# Chlamydomonas reinhardtii THI1, Thiamine thiazole synthase, chloroplastic [A8J9T5]

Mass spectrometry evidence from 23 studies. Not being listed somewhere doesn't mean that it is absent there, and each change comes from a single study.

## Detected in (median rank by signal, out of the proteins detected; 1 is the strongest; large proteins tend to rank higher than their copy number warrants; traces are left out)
cultured cells  no. 230 of 2400 (20 studies, middle half 110 to 350)

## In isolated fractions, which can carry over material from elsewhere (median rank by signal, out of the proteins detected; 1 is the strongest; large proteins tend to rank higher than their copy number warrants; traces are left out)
cultured cells, thylakoids  no. 210 of 2200 (1 study)
cultured cells, thylakoid membranes  no. 240 of 1300 (1 study)

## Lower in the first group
0.2 M NaCl for 11 h vs onset of NaCl stress (0 h) — cultures of Chlamydomonas reinhardtii low-starch strain CC-4325 sta1-1 grown in TAP medium — 1.4-fold (n=2)
very low CO2 (24 h) vs high CO2, in wild type — Chlamydomonas reinhardtii CC-4349 cells grown photoautotrophically — 7.3-fold (n=6)
very low CO2 (24 h) vs high CO2, in CP12 deletion mutant — Chlamydomonas reinhardtii CC-4349 cells grown photoautotrophically — 4.4-fold (n=6)

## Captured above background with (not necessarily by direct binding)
VIPP1-TurboID pull-down vs mCherry-TurboID, ambient conditions, with added biotin — streptavidin pull-downs of biotinylated proteins from Chlamydomonas reinhardtii UVM4 cells — 2.6-fold (n=3)